Proteome of wild-type Trypanosoma brucei brucei bloodstream forms isolated from C57BL/6 mice [1-314 of 5339]

Wild-type bloodstream-form Trypanosoma brucei brucei were purified from the blood of C57BL/6 (Black) mice 12 days after infection, during the second wave of parasitaemia, and analysed as whole-cell pellets. The parasite cannot synthesise haem and takes up host haemoglobin, classically bound to haptoglobin, by endocytosis through its flagellar pocket; this study, however, found haptoglobin dispensable for haemoglobin uptake. Both trypanosome and mouse sequences were searched, so host proteins associated with the parasites are also identified.

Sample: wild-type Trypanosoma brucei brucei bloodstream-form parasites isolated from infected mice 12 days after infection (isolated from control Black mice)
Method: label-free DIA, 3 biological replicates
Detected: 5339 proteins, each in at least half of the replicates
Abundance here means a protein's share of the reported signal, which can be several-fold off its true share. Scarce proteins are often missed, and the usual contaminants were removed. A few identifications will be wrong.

rank	symbol	description	matched species	abundance (%)	detected in
1	Tb11.v5.0469	beta tubulin, putative	Trypanosoma brucei	4.1	3/3
2	Tb927.1.2340	alpha tubulin	Trypanosoma brucei	3.7	3/3
3	Tb927.6.4280	glyceraldehyde 3-phosphate dehydrogenase, glycosomal		1.5	3/3
4	Tb927.9.12570	glycerol kinase, glycosomal		1.4	3/3
5	Tb927.7.2820	histone H2A, putative		1.4	3/3
6	Tb11.v5.0531	fructose-bisphosphate aldolase, glycosomal, putative		1.2	3/3
7	Tb11.v5.0650	enolase, putative		1.1	3/3
8	Tb927.10.6400	chaperonin HSP60, mitochondrial precursor		0.96	3/3
9	Tb927.10.14140	pyruvate kinase 1		0.95	3/3
10	Tb927.10.10445	Core histone H2A/H2B/H3/H4, putative		0.9	3/3
11	Tb927.10.2010	hexokinase		0.84	3/3
12	Tb927.5.4170	histone H4, putative		0.78	3/3
13	Tb927.11.7460	luminal binding protein 1 (BiP), putative		0.77	3/3
14	Tb11.v5.1059	40S ribosomal protein S4, putative		0.75	3/3
15	Tb927.9.6210	arginine kinase		0.72	3/3
16	Tb927.10.4560	elongation factor 2		0.69	3/3
17	Tb927.8.3530	glycerol-3-phosphate dehydrogenase		0.67	3/3
18	Tb11.v5.1046	elongation factor 1-alpha, putative		0.65	3/3
19	Tb927.3.3270	ATP-dependent 6-phosphofructokinase, glycosomal		0.63	3/3
20	Tb11.v5.1035	heat shock protein 70 (hsp70), putative		0.62	3/3
21	Tb11.v5.0543	Heat shock protein 83, putative		0.6	3/3
22	Tb927.11.5520	triosephosphate isomerase		0.59	3/3
23	Tb927.1.2430	histone H3, putative		0.58	3/3
24	Tb927.2.2670	histone H4 variant		0.58	3/3
25	Tb11.v5.0668	protein disulfide isomerase		0.56	3/3
26	Tb927.4.1300	Cytoskeleton-associated protein 42 kDa		0.53	3/3
27	Tb11.v5.1055	73 kDa paraflagellar rod protein, putative		0.46	3/3
28	Tb11.v5.0243	40S ribosomal protein S18, putative		0.45	3/3
29	Tb11.v5.0636	C-terminal motor kinesin, putative		0.42	3/3
30	Tb927.6.4140	paraflagellar rod component, putative		0.41	3/3
31	Tb927.10.12710	heat shock protein 110, putative		0.4	3/3
32	Tb11.v5.0538	69 kDa paraflagellar rod protein, putative		0.39	3/3
33	Tb927.11.16130	nucleoside diphosphate kinase		0.38	3/3
34	Tb927.7.1320	10 kDa heat shock protein, putative		0.35	3/3
35	Tb927.10.11540	40S ribosomal protein S3, putative		0.32	3/3
36	Tb927.9.13785	kinetoplastid membrane protein 11-5		0.31	3/3
37	Tb11.v5.0713	Retrotransposon hot spot protein 6 (RHS6), putative		0.3	3/3
38	Tb927.3.3760	tryparedoxin 1b, putative		0.28	3/3
39	Tb927.4.3590	translation elongation factor 1-beta, putative		0.28	3/3
40	Tb927.10.3660	aspartate aminotransferase		0.27	3/3
41	Tb927.10.6050	clathrin heavy chain		0.27	3/3
42	Tb927.11.13190	elongation factor 1 gamma, putative		0.26	3/3
43	Tb927.1.700	phosphoglycerate kinase		0.26	3/3
44	Tb927.6.720	40S ribosomal protein L14, putative		0.26	3/3
45	Ighg2b	Immunoglobulin heavy constant gamma 2B	Mus musculus	0.26	3/3
46	Tb927.10.3990			0.25	3/3
47	Tb927.8.8330	calpain, putative		0.25	3/3
48	Igkv6-32	Immunoglobulin kappa variable 6-32	Mus musculus	0.25	3/3
49	Tb927.6.3740	heat shock 70 kDa protein, mitochondrial precursor, putative		0.24	3/3
50	Tb927.9.10770	polyadenylate-binding protein 2		0.24	3/3
51	Tb927.11.13500			0.24	3/3
52	Tb11.v5.0501	40S ribosomal protein S3A, putative		0.24	3/3
53	Tb927.10.3840	60S ribosomal protein L18a, putative		0.23	3/3
54	Tb927.11.9530	14-3-3 protein 1		0.22	3/3
55	Tb927.2.470	retrotransposon hot spot protein 4 (RHS4), putative		0.22	3/3
56	Tb927.10.11390	60S ribosomal protein L6, putative		0.22	3/3
57	Tb927.3.180	variant surface glycoprotein (VSG, atypical), putative		0.21	3/3
58	Tb927.11.6870	14-3-3 protein 2		0.21	3/3
59	C3	Complement C3	Mus musculus	0.21	3/3
60	Tb11.v5.0537	polyubiquitin, putative		0.21	3/3
61	Tb927.10.5610	40S ribosomal protein S9, putative		0.21	3/3
62	Tb927.9.10230	Co-chaperone protein P23		0.21	3/3
63	Tb927.11.16280	60S ribosomal protein L8, putative		0.21	3/3
64	Tb927.10.5810	The ARF-like 2 binding protein BART, putative		0.21	3/3
65	Tb927.10.16100	FK506-binding protein (FKBP)-type peptidyl-prolyl isomerase, putative		0.21	3/3
66	Tb927.2.5160	Chaperone protein DnaJ 2		0.2	3/3
67	Tb927.3.3450	ADP-ribosylation factor-like protein 3, putative		0.2	3/3
68	Tb927.11.11360	receptor for activated C kinase 1		0.2	3/3
69	Tb927.11.17000	AIR9-like protein		0.2	3/3
70	Tb927.10.15120	40S ribosomal protein S13, putative		0.2	3/3
71	Tb927.8.4430	uridine phosphorylase		0.2	3/3
72	Tb927.11.9590	S-adenosylhomocysteine hydrolase, putative		0.2	3/3
73	Tb11.v5.0516	glyceraldehyde 3-phosphate dehydrogenase, cytosolic, putative		0.2	3/3
74	Tb927.2.4230	NUP-1 protein, putative		0.2	3/3
75	Tb927.9.8070	QM-like protein, 60S ribosomal protein L10, putative		0.19	3/3
76	Tb11.v5.0435	adenylosuccinate synthetase, putative		0.19	3/3
77	Tb927.4.2030	DNA/RNA-binding protein Alba 4		0.19	3/3
78	Tb927.9.5770	tryparedoxin peroxidase		0.18	3/3
79	Tb927.9.4680	Eukaryotic initiation factor 4A-1		0.18	3/3
80	Tb927.8.1330	60S ribosomal protein L7a, putative		0.18	3/3
81	Tb927.8.5460	Flagellar calcium-binding 44 kDa protein		0.18	3/3
82	Tb927.7.4060	cysteine peptidase, Clan CA, family C2, putative, calpain-like cysteine peptidase, putative		0.18	3/3
83	Tb927.9.2470	nucleolar protein		0.18	3/3
84	Tb927.2.4590	branched-chain amino acid aminotransferase, putative		0.18	3/3
85	Fgg	Fibrinogen gamma chain	Mus musculus	0.18	3/3
86	Tb927.9.11580	Gim5A protein, glycosomal membrane protein		0.18	3/3
87	Tb927.1.3180	40S ribosomal protein S11, putative	Trypanosoma brucei	0.18	3/3
88	Tb11.v5.0160	cyclophilin-type peptidyl-prolyl cis-trans isomerase, putative		0.17	3/3
89	Tb927.4.5010	calreticulin, putative		0.17	3/3
90	Tb927.8.6660	paraflagellar rod component, putative		0.17	3/3
91	Tb927.5.2940	stress-induced protein sti1, putative		0.17	3/3
92	Tb927.7.1040	40S ribosomal protein S16, putative		0.17	3/3
93	Tb927.10.7090	Alternative oxidase, mitochondrial		0.17	3/3
94	Tb927.8.2260	Present in the outer mitochondrial membrane proteome 39-2		0.17	3/3
95	Tb927.9.12650	ubiquitin-activating enzyme E1, putative		0.17	3/3
96	Tb927.6.1030	cysteine peptidase, Clan CA, family C1, Cathepsin L-like		0.17	3/3
97	Tb927.8.1990	peroxidoxin		0.17	3/3
98	Tb927.4.2450	protein disulfide isomerase 1		0.17	3/3
99	Tb927.10.16120	inosine-5'-monophosphate dehydrogenase		0.16	3/3
100	Tb927.9.2020	60S ribosomal protein L38, putative		0.16	3/3
101	Tb927.2.4710	RNA-binding protein, putative		0.16	3/3
102	Tb11.v5.0414	ATP-dependent DEAD/H RNA helicase, putative		0.16	3/3
103	Tb927.10.13500	60S ribosomal protein L10a		0.16	3/3
104	Tb927.9.11380	60S ribosomal protein L23, putative		0.15	3/3
105	Hp	Haptoglobin	Mus musculus	0.15	3/3
106	Hbb-bs	Beta-globin	Mus musculus	0.15	3/3
107	Tb927.4.2070	antigenic protein, putative		0.15	3/3
108	Tb927.11.10790	40S ribosomal protein SA, putative		0.15	3/3
109	Fga	Fibrinogen alpha chain	Mus musculus	0.15	2/3
110	Tb927.3.3580	heat shock protein 90, putative		0.14	3/3
111	Tb927.10.12820	hypothetical protein, conserved		0.14	3/3
112	Tb927.10.14600	40S ribosomal protein S2, putative		0.14	3/3
113	Tb927.10.2840	ribosomal protein S25, putative		0.14	3/3
114	Tb927.11.14090	Double RNA binding domain protein 18		0.14	3/3
115	Tb927.3.5050	60S ribosomal protein L4		0.14	3/3
116	Tb927.6.4840	S-adenosylmethionine synthetase		0.14	3/3
117	Tb927.11.7560	Component of motile flagella 15		0.14	3/3
118	Ran	GTP-binding nuclear protein Ran	Mus musculus	0.14	3/3
119	Tb927.9.15110	60S ribosomal protein L5, putative		0.14	3/3
120	Tb927.11.11520	peroxisomal biogenesis factor 11		0.14	3/3
121	Tb927.11.8970	ribose 5-phosphate isomerase, putative		0.14	3/3
122	Tb927.1.3830	glucose-6-phosphate isomerase, glycosomal		0.13	3/3
123	Ttr	Transthyretin	Mus musculus	0.13	3/3
124	Tb927.9.6250	arginine kinase		0.13	3/3
125	Tb927.2.450	retrotransposon hot spot protein 4 (RHS4), putative		0.13	3/3
126	Tb927.10.10140	paraflagellar rod component, putative		0.13	3/3
127	Ighm	Immunoglobulin heavy constant mu	Mus musculus	0.13	3/3
128	Igkv6-15	Immunoglobulin kappa variable 6-15	Mus musculus	0.13	3/3
129	Tb927.5.1460	Possible lysine decarboxylase, putative		0.13	3/3
130	Tb927.10.8190	T-complex protein 1, theta subunit, putative		0.13	3/3
131	Tb927.4.3550	60S ribosomal protein L13a, putative		0.13	3/3
132	Tb927.10.7930	2,3-bisphosphoglycerate-independent phosphoglycerate mutase		0.13	3/3
133	Tb927.11.14020	nuclear RNA binding domain 2		0.13	3/3
134	Tb927.1.420	retrotransposon hot spot protein 5 (RHS5), putative	Trypanosoma brucei	0.12	3/3
135	Tb927.11.7380	glycerol-3-phosphate dehydrogenase (FAD-dependent), mitochondrial		0.12	3/3
136	Tb927.11.13020	calmodulin		0.12	3/3
137	Tb927.4.2740	p25-alpha, putative		0.12	3/3
138	Tb927.7.3550	cytoskeleton associated protein, putative		0.12	3/3
139	Tb927.10.10390	trypanothione reductase		0.12	3/3
140	Tb927.3.4080	Pyruvate transporter, putative		0.12	3/3
141	Tb927.7.1730	60S ribosomal protein L7, putative		0.12	3/3
142	Tb927.9.5040	cAMP-specific phosphodiesterase		0.12	3/3
143	Tb927.6.4670	MORN repeat-containing protein 1		0.12	3/3
144	Tb927.9.3990	ribosomal protein S7, putative		0.12	3/3
145	Tb927.9.10310	mitochondrial carrier protein 11		0.12	3/3
146	Tb927.11.1900	T-complex protein 1, beta subunit, putative		0.12	3/3
147	Tb927.5.1810	lysosomal/endosomal membrane protein p67		0.12	3/3
148	Tb927.9.13655	ADP-ribosylation factor, putative		0.12	3/3
149	Tb927.7.5790	protein disulfide isomerase, putative		0.12	3/3
150	Tb927.7.2190	translocon-associated protein (TRAP), alpha subunit, putative		0.11	3/3
151	Tb927.5.800	casein kinase I, isoform 2		0.11	3/3
152	Tb927.10.5770	Valosin-containing protein		0.11	3/3
153	Tb11.v5.0489	retrotransposon hot spot (RHS) protein, putative		0.11	3/3
154	Tb927.10.8430	40S ribosomal protein S12, putative		0.11	3/3
155	Kng1	Kininogen-1	Mus musculus	0.11	3/3
156	Apoh	Beta-2-glycoprotein 1	Mus musculus	0.11	3/3
157	Tb927.11.2610	Cytoskeleton-associated protein 50 kDa		0.11	3/3
158	Tb927.2.2160	paraflagellar rod component, putative		0.11	3/3
159	Tb11.v5.0587	protein kinase A regulatory subunit		0.11	3/3
160	Tb927.3.2960	inosine-adenosine-guanosine-nucleosidehydrolase		0.11	3/3
161	Ighv1-82	Immunoglobulin heavy variable 1-82	Mus musculus	0.11	2/3
162	Tb927.8.1870	Golgi/lysosome glycoprotein 1		0.11	3/3
163	Tb927.10.3710	proteasome activator protein PA26		0.11	3/3
164	Tb927.10.9570	paraflagellar rod component, putative		0.11	3/3
165	Tb927.11.3310	ubiquitin-conjugating enzyme, putative		0.11	3/3
166	Tb927.8.890	Ras-related protein Rab1A		0.11	3/3
167	P01644	Ig kappa chain V-V region HP R16.7	Mus musculus	0.11	3/3
168	Tb927.7.1300	protein disulfide isomerase, putative		0.1	3/3
169	Tb927.11.11250	cytosolic malate dehydrogenase		0.1	3/3
170	Tb927.9.5690	60S acidic ribosomal protein, putative		0.1	3/3
171	Tb927.3.1120	GTP-binding nuclear protein rtb2, putative		0.1	3/3
172	Tb927.10.15760	Cytoskeleton-associated protein 36 kDa		0.1	3/3
173	Tb927.11.2650	heat shock protein 84, putative		0.1	3/3
174	Tb927.3.3560	U-box domain containing protein, putative		0.1	3/3
175	Tb927.10.1100	60S ribosomal protein L9, putative		0.099	3/3
176	Tb927.8.6390	acyl-protein thioesterase-like		0.097	3/3
177	Tb927.1.4310	Flagellum attachment zone protein 2	Trypanosoma brucei	0.097	3/3
178	Tb927.6.4500	conserved repeat domain containing protein, putative		0.097	3/3
179	Tb927.1.3950	alanine aminotransferase	Trypanosoma brucei	0.097	3/3
180	Tb927.4.2080	Coiled-coil and C2 domain-containing protein		0.096	3/3
181	Tb927.11.880	cyclophilin a		0.095	3/3
182	Ighv6-6	Immunoglobulin heavy variable 6-6	Mus musculus	0.093	3/3
183	Tb927.9.8740	Double RNA binding domain protein 3		0.093	3/3
184	Tb927.9.9780	peptidyl-prolyl cis-trans isomerase (cyclophilin- 40), putative, cyclophilin-40, putative		0.092	3/3
185	Tb927.11.6140	40S ribosomal protein S15A, putative		0.092	3/3
186	Tb11.v5.0263	PX domain containing protein, putative		0.092	3/3
187	Tb927.10.390	DUF2407 ubiquitin-like domain containing protein, putative		0.089	3/3
188	Tb927.9.8850	actin A		0.089	3/3
189	Tb927.11.16760	T-complex protein 1, alpha subunit, putative		0.087	3/3
190	Tb927.6.5070	Cytoskeleton-associated protein 52 kDa		0.086	3/3
191	Tb927.8.4330	small GTP-binding protein Rab11		0.086	3/3
192	Tb927.6.2360	adenosine kinase, putative		0.085	3/3
193	Tb927.11.4460	ALBA-Domain Protein		0.085	3/3
194	Tb927.10.4110	60S ribosomal protein L30		0.085	3/3
195	Tb927.4.2180	60S ribosomal protein L35a, putative		0.084	3/3
196	Igkc	Immunoglobulin kappa constant	Mus musculus	0.084	3/3
197	Kng2	HMW kininogen-II	Mus musculus	0.084	3/3
198	Tb927.5.1000	ubiquitin-conjugating enzyme E2, putative		0.083	3/3
199	Tb927.11.3230	60S ribosomal protein L44		0.083	3/3
200	Tb927.9.11270	t- complex protein 1 (eta subunit), putative, T-complex protein 1, eta subunit, putative		0.082	3/3
201	Tb927.10.8940	flagellum targeting protein kharon1, putative		0.081	3/3
202	Tb927.8.4280	nuclear transport factor 2, putative		0.081	3/3
203	Tb927.11.1890	Serine-threonine kinase receptor-associated protein, putative		0.081	3/3
204	Plg	Plasminogen	Mus musculus	0.08	3/3
205	Ighg1	Ig gamma-1 chain C region, membrane-bound form	Mus musculus	0.08	3/3
206	Tb927.11.14250	T-complex protein 1, epsilon subunit, putative		0.079	3/3
207	Tb927.8.3150	T-complex protein 1, gamma subunit, putative		0.079	3/3
208	Tb927.3.4720	dynamin-like protein 1		0.079	3/3
209	Tb927.7.710	heat shock 70 kDa protein, putative		0.078	3/3
210	Tb927.9.6290	arginine kinase		0.078	3/3
211	Tb927.2.2510	Mitochondrial outer membrane protein porin 1		0.077	3/3
212	Tb927.10.14820	Mitochondrial ADP/ATP carrier protein 5c		0.076	3/3
213	Tb927.11.15880	60S ribosomal protein L27, putative		0.076	3/3
214	Tb927.8.1600	lysyl-tRNA synthetase, putative		0.076	3/3
215	Tb927.4.1790	ribosomal protein L3, putative		0.076	3/3
216	Tb10.v4.0035	chrX additional, unordered contigs, stress-inducible protein STI1-like, putative		0.076	3/3
217	Tb927.7.6360	histone H2A variant Z		0.076	3/3
218	Tb927.11.1430	Component of motile flagella 2		0.075	3/3
219	Tb927.11.11690	Vacuolar proton pump subunit B, putative		0.074	3/3
220	Ighv1-31	Immunoglobulin heavy variable 1-31	Mus musculus	0.074	3/3
221	Tb927.10.5360	40S ribosomal protein S10, putative		0.074	3/3
222	Tb927.5.3400	calcium pump, calcium-translocating P-type ATPase		0.073	3/3
223	Tb927.10.14750	Fibrillarin 2		0.072	3/3
224	Tb927.8.3750	nucleolar protein 56		0.071	3/3
225	Tb11.0845	chrXI additional, unordered contigs, dynein light chain LC8, putative	Trypanosoma brucei	0.071	3/3
226	Tb927.10.2440	Metacaspase-4		0.071	3/3
227	Tb927.10.830	adenylate kinase, putative		0.07	3/3
228	Tb927.11.13230	VAMP-associated protein, putative		0.07	3/3
229	Tb927.7.2650	Cytoskeleton associated protein 51V		0.07	3/3
230	Tb927.6.4480	valyl-tRNA synthetase, putative		0.068	3/3
231	Fgb	Fibrinogen beta chain	Mus musculus	0.068	3/3
232	Hba	Hemoglobin subunit alpha	Mus musculus	0.068	3/3
233	Tb927.2.5980	chaperone protein ClpB1, putative		0.067	3/3
234	Tb927.10.9880	60S ribosomal protein L18, putative		0.067	3/3
235	Tb927.9.7590	60S ribosomal protein L11, putative		0.067	3/3
236	Tb927.9.12110	6-phosphogluconate dehydrogenase, decarboxylating		0.067	3/3
237	Tb927.10.1400	hypoxanthine-guanine phosphoribosyltransferase		0.067	3/3
238	Tb927.4.1080	V-type ATPase, A subunit, putative		0.066	3/3
239	Tb927.8.6180	60S ribosomal protein L26, putative		0.066	3/3
240	Igkv12-44	Immunoglobulin kappa variable 12-44	Mus musculus	0.066	3/3
241	Tb927.9.13380	Autophagy-related protein 24		0.066	3/3
242	Tb927.11.4700	prostaglandin f synthase		0.066	3/3
243	Itih4	Inter alpha-trypsin inhibitor, heavy chain 4	Mus musculus	0.065	3/3
244	Tb927.10.14550	ATP-dependent RNA helicase HEL67		0.065	3/3
245	Tb927.9.5320	nucleolar RNA binding protein, putative		0.065	3/3
246	Tb927.1.4830	phospholipase A1	Trypanosoma brucei	0.065	3/3
247	Tb927.10.13790	hypothetical protein, conserved		0.064	3/3
248	FAZ1	Flagellar attachment zone protein 1	Trypanosoma brucei	0.064	3/3
249	MKT1	Post-transcriptional regulator MKT1	Trypanosoma brucei	0.064	3/3
250	Tb927.11.500	RNA-binding protein, UBP1		0.064	3/3
251	Tb927.1.120	retrotransposon hot spot protein 4 (RHS4), putative	Trypanosoma brucei	0.064	3/3
252	Mug1	Murinoglobulin-1	Mus musculus	0.064	3/3
253	Tb927.11.7170	seryl-tRNA synthetase		0.064	3/3
254	Tb927.11.15480	heat shock protein Hsp20, putative		0.064	3/3
255	Tb927.7.2640	Cytoskeleton associated protein 51		0.063	3/3
256	Tb927.10.1390	Hypoxanthine-guanine-xanthine phosphoribosyltransferase		0.063	3/3
257	Tb927.7.1110	asparagine synthetase a, putative		0.063	3/3
258	Tb11.v5.0270	nucleoside hydrolase, putative		0.063	3/3
259	Tb927.9.15360	40S ribosomal protein S6, putative		0.063	3/3
260	Tb927.10.10850	Protein argonaute-1		0.063	3/3
261	Tb927.11.1560	1,2-Dihydroxy-3-keto-5-methylthiopentene dioxygenase, putative		0.063	3/3
262	ENCR	Putative enoyl-CoA reductase	Trypanosoma brucei	0.063	3/3
263	Tb927.11.8440	haloacid dehalogenase-like hydrolase, putative		0.063	3/3
264	Tb927.2.4210	Phosphoenolpyruvate carboxykinase		0.062	3/3
265	Tb927.11.11820	40S ribosomal protein S17, putative		0.062	3/3
266	Tb927.11.6300	40S ribosomal protein S5, putative		0.062	3/3
267	Tb927.6.2200	DJ-1 family protein, putative		0.061	3/3
268	Tb927.3.5550	Intraflagellar transport protein 27 homolog	Trypanosoma brucei	0.061	3/3
269	Tb927.7.5170	60S ribosomal protein L23a, 60S ribosomal protein L25		0.061	3/3
270	Tb927.11.5450	malic enzyme		0.061	3/3
271	Tb927.4.2000	ruvB-like DNA helicase, putative		0.061	3/3
272	Tb927.10.14790	metallo-peptidase, Clan MG, Family M24		0.061	3/3
273	Tb927.11.2400	Flabarin-like protein		0.061	3/3
274	Hrg	Histidine-rich glycoprotein	Mus musculus	0.061	3/3
275	Tb927.9.5190	proliferating cell nuclear antigen		0.061	3/3
276	Tb927.2.2770	hypothetical protein, conserved		0.06	3/3
277	Tb927.9.13990	RNA-binding protein, putative		0.06	3/3
278	Tb927.1.2670	paralyzed flagella 16	Trypanosoma brucei	0.06	3/3
279	Tb927.10.200	vacuolar ATP synthase, putative		0.059	3/3
280	Tb927.10.3280	60S ribosomal proteins L38, putative		0.059	3/3
281	Pla2g7	Platelet-activating factor acetylhydrolase	Mus musculus	0.059	3/3
282	Tb927.10.2190	flagella associated protein FAP20		0.059	3/3
283	Apoa4	Apolipoprotein A-IV	Mus musculus	0.059	3/3
284	Tb927.7.4420	proteasome alpha 3 subunit, putative		0.059	3/3
285	Tb927.3.5180	ADF/Cofilin		0.059	3/3
286	Tb927.10.8270	eukaryotic translation initiation factor 3 subunit c		0.058	3/3
287	Tb927.10.1080	40S ribosomal protein S23, putative		0.058	3/3
288	Tb927.6.1800	protein phosphatase 2C, putative		0.057	3/3
289	Tb927.10.270	60S ribosomal protein L32, putative		0.057	3/3
290	Tb927.11.3570	aminopeptidase, putative, metallo-peptidase, Clan MA(E) Family M1		0.057	3/3
291	Tb927.4.1860	ribosomal protein S19, putative		0.057	3/3
292	Tb927.9.9820	glyceraldehyde-3-phosphate dehydrogenase, putative		0.056	3/3
293	Tb927.9.5150	13 kDa ribonucleoprotein-associated protein, putative		0.056	3/3
294	Tb927.1.3200	Suppressor of G2 allele of SKP1, putative	Trypanosoma brucei	0.056	3/3
295	Tb927.5.1880	Ecotin-like protein 2	Trypanosoma brucei	0.056	3/3
296	Tb927.5.1210	short-chain dehydrogenase, putative		0.056	3/3
297	Tb927.11.7020	proteasome alpha 7 subunit, putative		0.056	3/3
298	Tb927.4.1270	ruvB-like DNA helicase, putative		0.055	3/3
299	Tb927.10.12960	Ras-related protein Rab5A		0.055	3/3
300	Tb927.11.3250	dynein heavy chain, putative		0.055	3/3
301	Tb927.11.13280	Guide RNA binding protein 25		0.054	3/3
302	Tb927.3.3750	paraflagellar rod component, putative		0.054	3/3
303	Tb927.2.5060	GTP binding protein, putative		0.054	3/3
304	Tb927.11.16830	Rab-like 5, small G protein		0.054	3/3
305	Tb927.11.15100			0.054	3/3
306	Tb927.7.7420	ATP synthase F1, alpha subunit		0.053	3/3
307	Tb927.9.4210	fatty acyl CoA synthetase 3		0.053	3/3
308	Tb927.11.11965	cytoskeleton-associated protein, putative		0.053	3/3
309	Tb927.8.2080	Fungal tRNA ligase phosphodiesterase domain containing protein, putative		0.052	3/3
310	Tb05.5K5.150	small GTP-binding protein, putative, BAC from homologous region on chr5	Trypanosoma brucei	0.052	3/3
311	P01631	Ig kappa chain V-II region 26-10	Mus musculus	0.052	3/3
312	Tb927.4.2530	hypothetical protein, conserved		0.052	3/3
313	Igkv5-48	Immunoglobulin kappa variable 5-48	Mus musculus	0.052	3/3
314	Tb927.10.3210	delta-1-pyrroline-5-carboxylate dehydrogenase, putative		0.052	3/3

Alongside tubulins and glycosomal glycolytic enzymes, mouse plasma proteins rank high, including apolipoprotein A-I, hemopexin, serotransferrin and immunoglobulin chains. Some of these may be internalised by the parasite, for example with HDL particles, but part may be plasma carried over during purification.